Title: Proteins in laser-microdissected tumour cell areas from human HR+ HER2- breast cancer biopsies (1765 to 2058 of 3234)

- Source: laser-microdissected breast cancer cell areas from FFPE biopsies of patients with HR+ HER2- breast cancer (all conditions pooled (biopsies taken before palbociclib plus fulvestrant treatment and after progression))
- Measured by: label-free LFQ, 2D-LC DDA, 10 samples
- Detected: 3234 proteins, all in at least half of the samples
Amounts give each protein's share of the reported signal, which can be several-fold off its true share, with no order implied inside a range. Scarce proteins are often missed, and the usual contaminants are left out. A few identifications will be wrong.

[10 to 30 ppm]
symbol	name
ABAT	4-aminobutyrate aminotransferase, mitochondrial
ABHD10	Palmitoyl-protein thioesterase ABHD10, mitochondrial
ACAT2	Acetyl-CoA acetyltransferase, cytosolic
ACOT7	Cytosolic acyl coenzyme A thioester hydrolase
ACP2	Lysosomal acid phosphatase
ACSF2	Medium-chain acyl-CoA ligase ACSF2, mitochondrial
ACTR1B	Beta-centractin
ADD1	Alpha-adducin
ADNP	Activity-dependent neuroprotector homeobox protein
ADPRS	ADP-ribosylhydrolase ARH3
ADRM1	Proteasomal ubiquitin receptor ADRM1
ADSL	Adenylosuccinate lyase
AGFG1	Arf-GAP domain and FG repeat-containing protein 1
AGT	Angiotensinogen
AGTRAP	Type-1 angiotensin II receptor-associated protein
AKR1D1	Aldo-keto reductase family 1 member D1
ALDH16A1	Aldehyde dehydrogenase family 16 member A1
ALOX5AP	Arachidonate 5-lipoxygenase-activating protein
AP1G2	AP-1 complex subunit gamma-like 2
AP1S1	AP-1 complex subunit sigma-1A
ARFGEF2	Brefeldin A-inhibited guanine nucleotide-exchange protein 2
ARFIP2	Arfaptin-2
ARG1	Arginase-1
ARHGAP17	Rho GTPase-activating protein 17
ARPC1A	Actin-related protein 2/3 complex subunit 1A
ATOX1	Copper transport protein ATOX1
ATP2B1/ATP2B3	Plasma membrane calcium-transporting ATPase 1
ATP6V0A1	V-type proton ATPase 116 kDa subunit a 1
ATP6V1C1	V-type proton ATPase subunit C 1
ATP6V1D	V-type proton ATPase subunit D
ATP6V1F	V-type proton ATPase subunit F
ATXN10	Ataxin-10
BAIAP2	BAR/IMD domain-containing adapter protein 2
BET1L	BET1-like protein
BPNT1	3'(2'),5'-bisphosphate nucleotidase 1
BROX	BRO1 domain-containing protein BROX
C11orf98	Uncharacterized protein C11orf98
C1S	Complement C1s subcomponent
CAB39	Calcium-binding protein 39
CCAR1	Cell division cycle and apoptosis regulator protein 1
CCDC22	Coiled-coil domain-containing protein 22
CCDC47	PAT complex subunit CCDC47
CCS	Copper chaperone for superoxide dismutase
CD2AP	CD2-associated protein
CD47	Leukocyte surface antigen CD47
CDC27	Cell division cycle protein 27 homolog
CDIPT	CDP-diacylglycerol--inositol 3-phosphatidyltransferase
CETN2	Centrin-2
CHERP	Calcium homeostasis endoplasmic reticulum protein
CHLSN	Protein cholesin
CKB	Creatine kinase B-type
CLDN3	Claudin-3
CLIP1	CAP-Gly domain-containing linker protein 1
CLPTM1	Putative lipid scramblase CLPTM1
CMAS	N-acylneuraminate cytidylyltransferase
CNOT1	CCR4-NOT transcription complex subunit 1
COL15A1	Collagen alpha-1(XV) chain
COTL1	Coactosin-like protein
CPOX	Oxygen-dependent coproporphyrinogen-III oxidase, mitochondrial
CPVL	Probable serine carboxypeptidase CPVL
CRK	Adapter molecule crk
CSNK1D/CSNK1E	Casein kinase I isoform delta
CTNNBL1	Beta-catenin-like protein 1
CTSH	Pro-cathepsin H
CUL1	Cullin-1
DDAH1	N(G),N(G)-dimethylarginine dimethylaminohydrolase 1
DDX27	Probable ATP-dependent RNA helicase DDX27
DERL1	Derlin-1
DHCR24	Delta(24)-sterol reductase
DLG1	Disks large homolog 1
DNAJB6	DnaJ homolog subfamily B member 6
DNAJC8	DnaJ homolog subfamily C member 8
DNAJC9	DnaJ homolog subfamily C member 9
DNMT1	DNA (cytosine-5)-methyltransferase 1
DTX3L	E3 ubiquitin-protein ligase DTX3L
EBNA1BP2	Probable rRNA-processing protein EBP2
ECI2	Enoyl-CoA delta isomerase 2
ECPAS	Proteasome adapter and scaffold protein ECM29
EIF1AX/EIF1AY	Eukaryotic translation initiation factor 1A, X-chromosomal
EIF2B2	Translation initiation factor eIF2B subunit beta
EIF3M	Eukaryotic translation initiation factor 3 subunit M
ENO2	Gamma-enolase
ENY2	Transcription and mRNA export factor ENY2
EPS15	Epidermal growth factor receptor substrate 15
ERGIC3	Endoplasmic reticulum-Golgi intermediate compartment protein 3
EVL	Ena/VASP-like protein
FAM50A/FAM50B	Protein FAM50A
FAM98A	Protein FAM98A
FHL2	Four and a half LIM domains protein 2
FIP1L1	Pre-mRNA 3'-end-processing factor FIP1
FIS1	Mitochondrial fission 1 protein
FKBP10	Peptidyl-prolyl cis-trans isomerase FKBP10
FKBP9	Peptidyl-prolyl cis-trans isomerase FKBP9
FUCA1	Tissue alpha-L-fucosidase
GALNT2	Polypeptide N-acetylgalactosaminyltransferase 2
GALNT6	Polypeptide N-acetylgalactosaminyltransferase 6
GBA3	Cytosolic beta-glucosidase
GBE1	1,4-alpha-glucan-branching enzyme
GBF1	Golgi-specific brefeldin A-resistance guanine nucleotide exchange factor 1
GCA	Grancalcin
GDAP1	Ganglioside-induced differentiation-associated protein 1
GIPC1	PDZ domain-containing protein GIPC1
GLRX	Glutaredoxin-1
GLYR1	Cytokine-like nuclear factor N-PAC
GNPDA1	Glucosamine-6-phosphate deaminase 1
GOLGA3	Golgin subfamily A member 3
GOLGA4	Golgin subfamily A member 4
GOLGA5	Golgin subfamily A member 5
GPR89B/GPR89A	Golgi pH regulator B
GRAMD1C	Protein Aster-C
GTPBP4	GTP-binding protein 4
GYG1	Glycogenin-1
HDAC1	Histone deacetylase 1
HDAC6	Protein deacetylase HDAC6
HEBP2	Heme-binding protein 2
HGS	Hepatocyte growth factor-regulated tyrosine kinase substrate
HK2	Hexokinase-2
HLA-DPA1	HLA class II histocompatibility antigen, DP alpha 1 chain
HSD17B8	(3R)-3-hydroxyacyl-CoA dehydrogenase
HSPA4L	Heat shock 70 kDa protein 4L
HSPBP1	Hsp70-binding protein 1
HTT	Huntingtin
ICAM1	Intercellular adhesion molecule 1
IDE	Insulin-degrading enzyme
IDH3B	Isocitrate dehydrogenase [NAD] subunit beta, mitochondrial
IFI30	Gamma-interferon-inducible lysosomal thiol reductase
IGBP1	Immunoglobulin-binding protein 1
IGF2R	Cation-independent mannose-6-phosphate receptor
IGHV4-38-2/IGHV4-30-4/IGHV4-61/…	Immunoglobulin heavy variable 4-38-2
IMPA1	Inositol monophosphatase 1
ISOC2	Isochorismatase domain-containing protein 2
ITGAV	Integrin alpha-V
ITGB2	Integrin beta-2
ITGB5	Integrin beta-5
JCHAIN	Immunoglobulin J chain
KANK2	KN motif and ankyrin repeat domain-containing protein 2
KIF13B	Kinesin-like protein KIF13B
LAMTOR3	Ragulator complex protein LAMTOR3
LNPEP	Leucyl-cystinyl aminopeptidase
LRPAP1	Alpha-2-macroglobulin receptor-associated protein
LSM1	U6 snRNA-associated Sm-like protein LSm1
LSM14A	Protein LSM14 homolog A
LSM8	U6 snRNA-associated Sm-like protein LSm8
LXN	Latexin
MAD1L1	Mitotic spindle assembly checkpoint protein MAD1
MAOA	Amine oxidase [flavin-containing] A
MAP2K1	Dual specificity mitogen-activated protein kinase kinase 1
MB	Myoglobin
MCRIP1	Mapk-regulated corepressor-interacting protein 1
MESD	LRP chaperone MESD
METAP2	Methionine aminopeptidase 2
MMAB	Corrinoid adenosyltransferase MMAB
MPST	3-mercaptopyruvate sulfurtransferase
MRC2	C-type mannose receptor 2
MRPL19	Large ribosomal subunit protein bL19m
MRPL28	Large ribosomal subunit protein bL28m
MRPL37	Large ribosomal subunit protein mL37
MRPL4	Large ribosomal subunit protein uL4m
MRPL43	Large ribosomal subunit protein mL43
MRPL44	Large ribosomal subunit protein mL44
MRPL47	Large ribosomal subunit protein uL29m
MRPS23	Small ribosomal subunit protein mS23
MTARC2	Mitochondrial amidoxime reducing component 2
MYL1/MYL3	Myosin light chain 1/3, skeletal muscle isoform
NAA10	N-alpha-acetyltransferase 10
NAA50	N-alpha-acetyltransferase 50
NADK2	NAD kinase 2, mitochondrial
NAPRT	Nicotinate phosphoribosyltransferase
NDUFA2	NADH dehydrogenase [ubiquinone] 1 alpha subcomplex subunit 2
NDUFS8	NADH dehydrogenase [ubiquinone] iron-sulfur protein 8, mitochondrial
NEK9	Serine/threonine-protein kinase Nek9
NFS1	Cysteine desulfurase
NIBAN1	Protein Niban 1
NPEPL1	Probable aminopeptidase NPEPL1
NSDHL	Sterol-4-alpha-carboxylate 3-dehydrogenase, decarboxylating
NUDCD1	NudC domain-containing protein 1
NUDT19	Acyl-coenzyme A diphosphatase NUDT19
NUP205	Nuclear pore complex protein Nup205
NUP35	Nucleoporin NUP35
NUP62	Nuclear pore glycoprotein p62
NUTF2	Nuclear transport factor 2
OLFML3	Olfactomedin-like protein 3
OSBPL8	Oxysterol-binding protein-related protein 8
OSTF1	Osteoclast-stimulating factor 1
PAPSS2	Bifunctional 3'-phosphoadenosine 5'-phosphosulfate synthase 2
PAWR	PRKC apoptosis WT1 regulator protein
PBXIP1	Pre-B-cell leukemia transcription factor-interacting protein 1
PCYT1A	Choline-phosphate cytidylyltransferase A
PDLIM2	PDZ and LIM domain protein 2
PELP1	Proline-, glutamic acid- and leucine-rich protein 1
PEPD	Xaa-Pro dipeptidase
PFDN5	Prefoldin subunit 5
PFDN6	Prefoldin subunit 6
PIN1	Peptidyl-prolyl cis-trans isomerase NIMA-interacting 1
PLGRKT	Plasminogen receptor (KT)
PLP2	Proteolipid protein 2
PLXNB2	Plexin-B2
PMVK	Phosphomevalonate kinase
PNPT1	Polyribonucleotide nucleotidyltransferase 1, mitochondrial
PPFIA1	Liprin-alpha-1
PPFIBP1	Liprin-beta-1
PPIG	Peptidyl-prolyl cis-trans isomerase G
PPIH	Peptidyl-prolyl cis-trans isomerase H
PPP1R8	Nuclear inhibitor of protein phosphatase 1
PPP4C	Serine/threonine-protein phosphatase 4 catalytic subunit
PPP6R3	Serine/threonine-protein phosphatase 6 regulatory subunit 3
PRAF2	PRA1 family protein 2
PREP	Prolyl endopeptidase
PRKCD	Protein kinase C delta type
PRP4K	Serine/threonine-protein kinase PRP4 homolog
PRPF3	U4/U6 small nuclear ribonucleoprotein Prp3
PRPF4	U4/U6 small nuclear ribonucleoprotein Prp4
PRRC2C	Protein PRRC2C
PSIP1	PC4 and SFRS1-interacting protein
PSMB10	Proteasome subunit beta type-10
PSMB8	Proteasome subunit beta type-8
PTGR2	Prostaglandin reductase 2
PTPA	Serine/threonine-protein phosphatase 2A activator
PURB	Transcriptional regulator protein Pur-beta
PYGL	Glycogen phosphorylase, liver form
QSOX1	Sulfhydryl oxidase 1
RAB27B	Ras-related protein Rab-27B
RAP1A	Ras-related protein Rap-1A
RAP1GDS1	Rap1 GTPase-GDP dissociation stimulator 1
RAVER1	Ribonucleoprotein PTB-binding 1
RB1CC1	RB1-inducible coiled-coil protein 1
RBL1	Retinoblastoma-like protein 1
RBM17	Splicing factor 45
RCN3	Reticulocalbin-3
RDH11	Retinol dehydrogenase 11
RDX	Radixin
RIC8A	Chaperone Ric-8A
RIDA	2-iminobutanoate/2-iminopropanoate deaminase
RNF20	E3 ubiquitin-protein ligase BRE1A
RPA2	Replication protein A 32 kDa subunit
RRM2	Ribonucleoside-diphosphate reductase subunit M2
RRP12	RRP12-like protein
SACM1L	Phosphatidylinositol-3-phosphatase SAC1
SART1	U4/U6.U5 tri-snRNP-associated protein 1
SCAF4	SR-related and CTD-associated factor 4
SCAMP1	Secretory carrier-associated membrane protein 1
SCRN1	Secernin-1
SCYL1	N-terminal kinase-like protein
SDC4	Syndecan-4
SEC11A	Signal peptidase complex catalytic subunit SEC11A
SEC24B	Protein transport protein Sec24B
SEC63	Translocation protein SEC63 homolog
SELENOH	Selenoprotein H
SELENOM	Selenoprotein M
SEPTIN10	Septin-10
SEPTIN6	Septin-6
SGSH	N-sulphoglucosamine sulphohydrolase
SKIC8	Superkiller complex protein 8
SLC25A12	Electrogenic aspartate/glutamate antiporter SLC25A12, mitochondrial
SLC2A1	Solute carrier family 2, facilitated glucose transporter member 1
SLC39A11	Zinc transporter ZIP11
SLTM	SAFB-like transcription modulator
SMAP	Small acidic protein
SPARC	SPARC
SPCS2	Signal peptidase complex subunit 2
SQSTM1	Sequestosome-1
SRP54	Signal recognition particle subunit SRP54
SRPK2	SRSF protein kinase 2
STAT2	Signal transducer and activator of transcription 2
STK24	Serine/threonine-protein kinase 24
STX12	Syntaxin-12
SUGT1	Protein SGT1 homolog
SUN1	SUN domain-containing protein 1
SUPT5H	Transcription elongation factor SPT5
SYCE1	Synaptonemal complex central element protein 1
SYNM	Synemin
TACSTD2	Tumor-associated calcium signal transducer 2
TBCB	Tubulin-folding cofactor B
TBR1	T-box brain protein 1
TCOF1	Treacle protein
TES	Testin
TIAL1	Nucleolysin TIAR
TIMM9	Mitochondrial import inner membrane translocase subunit Tim9
TMED3	Transmembrane emp24 domain-containing protein 3
TMEM33	Transmembrane protein 33
TMEM87A	Transmembrane protein 87A
TOM1	Target of Myb1 membrane trafficking protein
TOP2A	DNA topoisomerase 2-alpha
TP53BP1	TP53-binding protein 1
TP53RK	EKC/KEOPS complex subunit TP53RK
TPD52L1	Tumor protein D53
TRA2A	Transformer-2 protein homolog alpha
TRIOBP	TRIO and F-actin-binding protein
TUBG1/TUBG2	Tubulin gamma-1 chain
UTRN	Utrophin
WASHC2A/WASHC2C	WASH complex subunit 2A
WFS1	Wolframin
YARS2	Tyrosine--tRNA ligase, mitochondrial
YLPM1	YLP motif-containing protein 1